Targeted metabolites in human CD8 T cells overexpressing PRODH2 versus empty vector

Primary human CD8 T cells were transduced with a lentivirus carrying PRODH2 or with an empty vector, then counted and extracted in cold methanol. A targeted LC-MS panel measured amino acids and related small molecules. PRODH2 is a mitochondrial hydroxyproline dehydrogenase that catalyses the first step of 4-hydroxyproline breakdown; it also acts weakly on proline. The resulting pyrroline carboxylates feed into glutamate and glyoxylate metabolism.

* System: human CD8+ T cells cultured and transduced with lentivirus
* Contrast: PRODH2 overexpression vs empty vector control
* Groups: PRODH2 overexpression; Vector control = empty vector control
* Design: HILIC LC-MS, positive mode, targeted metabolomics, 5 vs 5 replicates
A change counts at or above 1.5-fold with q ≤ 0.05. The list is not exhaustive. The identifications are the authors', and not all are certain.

Of 43 compounds tested, 3 were higher and 5 lower in “PRODH2 overexpression” than in “Vector control”.

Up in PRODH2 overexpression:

| Metabolite | Fold change | Consistent replicates | q |
| --- | --- | --- | --- |
| Glutamic acid | 4× | 5/5 | 0.001 |
| Choline | 2.3× | 5/5 | 0.007 |
| Lactic acid | 1.9× | 5/5 | 0.04 |

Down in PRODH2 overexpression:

| Compound | Fold change | Consistent replicates | q |
| --- | --- | --- | --- |
| Pyroglutamic acid | 6.2× | 5/5 | 0.001 |
| Ornithine | 2.8× | 5/5 | 0.005 |
| Pyruvic acid | 2.3× | 5/5 | 0.005 |
| 4-Hydroxyproline | 2.3× | 5/5 | 0.003 |
| Aspartic acid | 2.2× | 5/5 | 0.005 |

4-Hydroxyproline, the main PRODH2 substrate, is lower with overexpression, while glutamate, a downstream product of the proline catabolic route, is higher. Pyroglutamic acid shows the largest fall. It readily forms from glutamine and glutamate by cyclization, including during LC-MS analysis, so its reading partly reflects those precursors.